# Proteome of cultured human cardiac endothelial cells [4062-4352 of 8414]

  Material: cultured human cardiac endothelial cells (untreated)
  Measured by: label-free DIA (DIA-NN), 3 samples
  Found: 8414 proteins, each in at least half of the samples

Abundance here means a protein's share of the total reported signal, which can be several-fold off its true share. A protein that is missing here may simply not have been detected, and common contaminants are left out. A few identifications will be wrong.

  COMMD6 [Q7Z4G1]; 18 ppm
  CLCN7 [P51798]; 18 ppm
  SIPA1L3 [O60292]; 18 ppm
  MYO10 [Q9HD67]; 18 ppm
  PYCR3 [Q53H96]; 18 ppm
  NAV1 [Q8NEY1]; 18 ppm
  MTSS1 [O43312]; 18 ppm
  CHPF2 [Q9P2E5]; 18 ppm
  ADNP [Q9H2P0]; 18 ppm
  RAB22A [Q9UL26]; 18 ppm
  PDLIM2 [Q96JY6]; 18 ppm
  NCAPD2 [Q15021]; 18 ppm
  DIPK1B [Q5VUD6]; 18 ppm
  TBC1D5 [Q92609]; 18 ppm
  TMCC3 [Q9ULS5]; 18 ppm
  ASH2L [Q9UBL3]; 18 ppm
  C14orf119 [Q9NWQ9]; 18 ppm
  TTC21B [Q7Z4L5]; 18 ppm
  TRIM33 [Q9UPN9]; 18 ppm
  TRIAP1 [O43715]; 18 ppm
  ASCC1 [Q8N9N2]; 18 ppm
  EPS8 [Q12929]; 18 ppm
  DDX52 [Q9Y2R4]; 18 ppm
  MEF2D [Q14814]; 18 ppm
  MAGED1 [Q9Y5V3]; 18 ppm
  CDK7 [P50613]; 18 ppm
  TMEM50A [O95807]; 18 ppm
  GOLGA1 [Q92805]; 18 ppm
  TATDN1 [Q6P1N9]; 18 ppm
  HTT [P42858]; 18 ppm
  HEATR3 [Q7Z4Q2]; 18 ppm
  RECK [O95980]; 18 ppm
  LEMD3 [Q9Y2U8]; 18 ppm
  ZNF346 [Q9UL40]; 18 ppm
  MPG [P29372]; 18 ppm
  KDM1A [O60341]; 18 ppm
  RBM12B [Q8IXT5]; 18 ppm
  RWDD4 [Q6NW29]; 18 ppm
  LZTFL1 [Q9NQ48]; 18 ppm
  TXNL4A [P83876]; 18 ppm
  MCMBP [Q9BTE3]; 18 ppm
  RNF214 [Q8ND24]; 18 ppm
  APAF1 [O14727]; 18 ppm
  PLAU [P00749]; 18 ppm
  FN3K [Q9H479]; 18 ppm
  SMG8 [Q8ND04]; 18 ppm
  ARHGEF18 [Q6ZSZ5]; 18 ppm
  BCKDHA [P12694]; 18 ppm
  WDR26 [Q9H7D7]; 18 ppm
  PRPSAP1 [Q14558]; 18 ppm
  BNIP2 [Q12982]; 18 ppm
  MRPS9 [P82933]; 18 ppm
  EXOG [Q9Y2C4]; 18 ppm
  IRAK3 [Q9Y616]; 18 ppm
  IPO8 [O15397]; 18 ppm
  FUT8 [Q9BYC5]; 18 ppm
  DHX38 [Q92620]; 18 ppm
  GALK2 [Q01415]; 18 ppm
  SNX8 [Q9Y5X2]; 18 ppm
  CGGBP1 [Q9UFW8]; 18 ppm
  PLIN2 [Q99541]; 18 ppm
  C19orf25 [Q9UFG5]; 18 ppm
  MAP2 [P11137]; 18 ppm
  RASA3 [Q14644]; 18 ppm
  ATP11C [Q8NB49]; 18 ppm
  MFAP1 [P55081]; 18 ppm
  CAMK1 [Q14012]; 18 ppm
  NOP53 [Q9NZM5]; 18 ppm
  TM2D3 [Q9BRN9]; 18 ppm
  CARD16 [Q5EG05]; 18 ppm
  DIPK2B [Q9H7Y0]; 18 ppm
  SEPHS2 [Q99611]; 18 ppm
  PPP6R1 [Q9UPN7]; 18 ppm
  RAPGEF1 [Q13905]; 18 ppm
  COQ9 [O75208]; 18 ppm
  OTUD6B [Q8N6M0]; 18 ppm
  BOD1 [Q96IK1]; 18 ppm
  TRIM26 [Q12899]; 18 ppm
  GABPA [Q06546]; 18 ppm
  AMFR [Q9UKV5]; 18 ppm
  CTBS [Q01459]; 18 ppm
  PPFIA1 [Q13136]; 18 ppm
  TBL1XR1 [Q9BZK7]; 18 ppm
  PPP1R2 [P41236]; 18 ppm
  NDUFAF7 [Q7L592]; 18 ppm
  PUS1 [Q9Y606]; 18 ppm
  NOLC1 [Q14978]; 18 ppm
  GNL3L [Q9NVN8]; 18 ppm
  WDR6 [Q9NNW5]; 18 ppm
  ALG11 [Q2TAA5]; 17 ppm
  ISCU [Q9H1K1]; 17 ppm
  EPS8L2 [Q9H6S3]; 17 ppm
  KIAA1217 [Q5T5P2]; 17 ppm
  RNGTT [O60942]; 17 ppm
  TBRG4 [Q969Z0]; 17 ppm
  IRAK4 [Q9NWZ3]; 17 ppm
  KDM4B [O94953]; 17 ppm
  NUDT16L1 [Q9BRJ7]; 17 ppm
  MYO5C [Q9NQX4]; 17 ppm
  MICU1 [Q9BPX6]; 17 ppm
  PGAP6 [Q9HCN3]; 17 ppm
  MIDEAS [Q6PJG2]; 17 ppm
  COG6 [Q9Y2V7]; 17 ppm
  FBXL8 [Q96CD0]; 17 ppm
  GNL2 [Q13823]; 17 ppm
  STK26 [Q9P289]; 17 ppm
  ARMC1 [Q9NVT9]; 17 ppm
  C1orf198 [Q9H425]; 17 ppm
  QTRT2 [Q9H974]; 17 ppm
  AAMP [Q13685]; 17 ppm
  RAP2C [Q9Y3L5]; 17 ppm
  FBXL18 [Q96ME1]; 17 ppm
  SULT1E1 [P49888]; 17 ppm
  SLC27A1 [Q6PCB7]; 17 ppm
  TTC9C [Q8N5M4]; 17 ppm
  TMEM245 [Q9H330]; 17 ppm
  DERL2 [Q9GZP9]; 17 ppm
  ARHGAP35 [Q9NRY4]; 17 ppm
  CTR9 [Q6PD62]; 17 ppm
  MRPS31 [Q92665]; 17 ppm
  SLC38A7 [Q9NVC3]; 17 ppm
  DIMT1 [Q9UNQ2]; 17 ppm
  AKAP8 [O43823]; 17 ppm
  IMP3 [Q9NV31]; 17 ppm
  SMAD4 [Q13485]; 17 ppm
  LHFPL2 [Q6ZUX7]; 17 ppm
  NISCH [Q9Y2I1]; 17 ppm
  RBCK1 [Q9BYM8]; 17 ppm
  BCAS3 [Q9H6U6]; 17 ppm
  DPCD [Q9BVM2]; 17 ppm
  UQCC2 [Q9BRT2]; 17 ppm
  SH2D3C [Q8N5H7]; 17 ppm
  MAP3K3 [Q99759]; 17 ppm
  ATP8A1 [Q9Y2Q0]; 17 ppm
  MTMR10 [Q9NXD2]; 17 ppm
  INPP5F [Q9Y2H2]; 17 ppm
  PPP1R10 [Q96QC0]; 17 ppm
  MINDY3 [Q9H8M7]; 17 ppm
  SLC49A4 [Q96SL1]; 17 ppm
  DIP2B [Q9P265]; 17 ppm
  BLOC1S1 [P78537]; 17 ppm
  ATRN [O75882]; 17 ppm
  CES2 [O00748]; 17 ppm
  YEATS2 [Q9ULM3]; 17 ppm
  PTPRA [P18433]; 17 ppm
  MECP2 [P51608]; 17 ppm
  SPHK1 [Q9NYA1]; 17 ppm
  P3H2 [Q8IVL5]; 17 ppm
  ELP3 [Q9H9T3]; 17 ppm
  ELAPOR2 [A8MWY0]; 17 ppm
  CD68 [P34810]; 17 ppm
  INTS4 [Q96HW7]; 17 ppm
  GOLM1 [Q8NBJ4]; 17 ppm
  PLCD3 [Q8N3E9]; 17 ppm
  CTNNBIP1 [Q9NSA3]; 17 ppm
  HSPBP1 [Q9NZL4]; 17 ppm
  ZFYVE19 [Q96K21]; 17 ppm
  HAX1 [O00165]; 17 ppm
  PNO1 [Q9NRX1]; 17 ppm
  ASAP1 [Q9ULH1]; 17 ppm
  PIP5K1C [O60331]; 17 ppm
  NCBP3 [Q53F19]; 17 ppm
  PPP2R5C [Q13362]; 17 ppm
  PANK4 [Q9NVE7]; 17 ppm
  EFNA1 [P20827]; 17 ppm
  THOC5 [Q13769]; 17 ppm
  MIA2 [Q96PC5]; 17 ppm
  CEP112 [Q8N8E3]; 17 ppm
  GPN1 [Q9HCN4]; 17 ppm
  INTS13 [Q9NVM9]; 17 ppm
  PNKP [Q96T60]; 17 ppm
  QPCTL [Q9NXS2]; 17 ppm
  AAGAB [Q6PD74]; 17 ppm
  TFB1M [Q8WVM0]; 17 ppm
  TBC1D10B [Q4KMP7]; 17 ppm
  TNFRSF10C [O14798]; 17 ppm
  NMI [Q13287]; 17 ppm
  PSMG3 [Q9BT73]; 17 ppm
  DNAJC5 [Q9H3Z4]; 17 ppm
  GTF3C1 [Q12789]; 17 ppm
  TRAPPC13 [A5PLN9]; 17 ppm
  MECR [Q9BV79]; 17 ppm
  FAM124B [Q9H5Z6]; 17 ppm
  MRPL20 [Q9BYC9]; 17 ppm
  PDS5B [Q9NTI5]; 17 ppm
  TVP23B [Q9NYZ1]; 17 ppm
  FRMD5 [Q7Z6J6]; 17 ppm
  SEC23B [Q15437]; 17 ppm
  ANAPC7 [Q9UJX3]; 17 ppm
  EXOSC5 [Q9NQT4]; 17 ppm
  HMG20A [Q9NP66]; 17 ppm
  LRSAM1 [Q6UWE0]; 17 ppm
  MAD1L1 [Q9Y6D9]; 17 ppm
  MSTO1 [Q9BUK6]; 17 ppm
  ARMC6 [Q6NXE6]; 17 ppm
  PPAN [Q9NQ55]; 17 ppm
  COL5A2 [P05997]; 17 ppm
  TOR2A [Q5JU69]; 17 ppm
  COX20 [Q5RI15]; 17 ppm
  YY2/YY1 [O15391]; 17 ppm
  NKIRAS2 [Q9NYR9]; 17 ppm
  MRPS26 [Q9BYN8]; 16 ppm
  TAOK2 [Q9UL54]; 16 ppm
  COG4 [Q9H9E3]; 16 ppm
  DCUN1D5 [Q9BTE7]; 16 ppm
  MMAB [Q96EY8]; 16 ppm
  WIPI2 [Q9Y4P8]; 16 ppm
  SMAGP [Q0VAQ4]; 16 ppm
  LRRC8D [Q7L1W4]; 16 ppm
  CCDC86 [Q9H6F5]; 16 ppm
  SCAF8 [Q9UPN6]; 16 ppm
  TCP11L1 [Q9NUJ3]; 16 ppm
  OCRL [Q01968]; 16 ppm
  NELFA [Q9H3P2]; 16 ppm
  CADM4 [Q8NFZ8]; 16 ppm
  SNF8 [Q96H20]; 16 ppm
  YY1 [P25490]; 16 ppm
  GGT1 [P19440]; 16 ppm
  BRI3 [O95415]; 16 ppm
  CCDC43 [Q96MW1]; 16 ppm
  SLC25A29 [Q8N8R3]; 16 ppm
  CNOT7 [Q9UIV1]; 16 ppm
  NARS2 [Q96I59]; 16 ppm
  USP12/USP46 [O75317]; 16 ppm
  DHX36 [Q9H2U1]; 16 ppm
  RRP1B [Q14684]; 16 ppm
  ANKRD50 [Q9ULJ7]; 16 ppm
  NFKBIA [P25963]; 16 ppm
  NRBF2 [Q96F24]; 16 ppm
  CD40 [P25942]; 16 ppm
  GDPD5 [Q8WTR4]; 16 ppm
  TSPAN6 [O43657]; 16 ppm
  SMARCC1 [Q92922]; 16 ppm
  SMYD5 [Q6GMV2]; 16 ppm
  ELMOD2 [Q8IZ81]; 16 ppm
  KLC4 [Q9NSK0]; 16 ppm
  PARP12 [Q9H0J9]; 16 ppm
  WIPF1 [O43516]; 16 ppm
  NLRX1 [Q86UT6]; 16 ppm
  TRIO [O75962]; 16 ppm
  PTPN9 [P43378]; 16 ppm
  FARS2 [O95363]; 16 ppm
  CLEC3B [P05452]; 16 ppm
  MSH2 [P43246]; 16 ppm
  NAA35 [Q5VZE5]; 16 ppm
  PITPNC1 [Q9UKF7]; 16 ppm
  UEVLD [Q8IX04]; 16 ppm
  IFI35 [P80217]; 16 ppm
  FCHO2 [Q0JRZ9]; 16 ppm
  ATE1 [O95260]; 16 ppm
  FADS2 [O95864]; 16 ppm
  EIF2AK3 [Q9NZJ5]; 16 ppm
  NRM [Q8IXM6]; 16 ppm
  SSH3 [Q8TE77]; 16 ppm
  TSPAN3 [O60637]; 16 ppm
  VPS37B [Q9H9H4]; 16 ppm
  RNF2 [Q99496]; 16 ppm
  FDX1 [P10109]; 16 ppm
  CYHR1 [Q6ZMK1]; 16 ppm
  YTHDC2 [Q9H6S0]; 16 ppm
  PPM1B [O75688]; 16 ppm
  VPS13A [Q96RL7]; 16 ppm
  RPP40 [O75818]; 16 ppm
  NUDT4B/NUDT11/NUDT4 [A0A024RBG1]; 16 ppm
  POLR3E [Q9NVU0]; 16 ppm
  VTI1A [Q96AJ9]; 16 ppm
  FARP1 [Q9Y4F1]; 16 ppm
  GPKOW [Q92917]; 16 ppm
  TOX4 [O94842]; 16 ppm
  BLOC1S4 [Q9NUP1]; 16 ppm
  TECPR1 [Q7Z6L1]; 16 ppm
  CAPN15 [O75808]; 16 ppm
  ACSF3 [Q4G176]; 16 ppm
  SEC14L1 [Q92503]; 16 ppm
  UTP18 [Q9Y5J1]; 16 ppm
  INTS11 [Q5TA45]; 16 ppm
  YAP1 [P46937]; 16 ppm
  TMEM63B [Q5T3F8]; 16 ppm
  ANAPC5 [Q9UJX4]; 16 ppm
  GTF2E1 [P29083]; 16 ppm
  IMPACT [Q9P2X3]; 16 ppm
  CTSO [P43234]; 16 ppm
  DHRS7B [Q6IAN0]; 16 ppm
  RBBP5 [Q15291]; 16 ppm
  OTULIN [Q96BN8]; 16 ppm
  TMTC3 [Q6ZXV5]; 16 ppm
  GSKIP [Q9P0R6]; 16 ppm
  RBM28 [Q9NW13]; 16 ppm
  BTN2A1 [Q7KYR7]; 16 ppm
  TPK1 [Q9H3S4]; 16 ppm
  KLC2 [Q9H0B6]; 16 ppm